# C4B63_18g210, Translocon-associated protein subunit beta in Trypanosoma cruzi [A0A2V2VMR4]

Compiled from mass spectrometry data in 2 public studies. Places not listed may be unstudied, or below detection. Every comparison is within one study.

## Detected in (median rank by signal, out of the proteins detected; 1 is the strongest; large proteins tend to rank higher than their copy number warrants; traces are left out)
  trypomastigotes [#280 of 2300 (1 study)]
  cultured cells (Trypanosoma cruzi with Rattus norvegicus) [#1500 of 3100 (1 study)]
  cultured cells [#1600 of 3200 (1 study)]

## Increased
  Trypanosoma cruzi Sylvio X10 cell culture-derived trypomastigotes from infected H9-C2 cardiomyocyte cultures vs Trypanosoma cruzi Sylvio X10 epimastigotes from axenic culture | cell-derived trypomastigotes vs epimastigotes | 2.1-fold (n=4)

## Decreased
  Trypanosoma cruzi Sylvio X10 metacyclic trypomastigotes purified from culture vs Trypanosoma cruzi Sylvio X10 epimastigotes from axenic culture | metacyclic trypomastigotes vs epimastigotes | 1.4-fold (n=4)